Title: yqiR Putative sigma L-dependent transcriptional regulator YqiR in Bacillus subtilis [P54529]

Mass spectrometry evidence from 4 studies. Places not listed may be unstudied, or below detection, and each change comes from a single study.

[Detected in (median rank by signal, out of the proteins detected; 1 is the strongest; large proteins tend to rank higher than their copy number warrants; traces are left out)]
- cultured cells	rank 970 of 1900 (2 studies, 650 to 1300)
- pellicle biofilm	rank 1300 of 2500 (1 study)

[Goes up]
- Bacillus subtilis PY79 wild-type cells; 3% ethanol (60 min) vs untreated: 3.1-fold (n=3)
- Bacillus subtilis PY79 cells with clean deletion of rsbRA-rsbS and all other stressosome components; 3% ethanol (60 min) vs untreated, in stressosome deletion strain: 3.5-fold (n=3)
- Bacillus subtilis PY79 cells with stop codons in rsbRA and rsbS and deletion of other stressosome components; 3% ethanol (60 min) vs untreated, in rsbRA/rsbS stop-codon strain: 2.7-fold (n=3)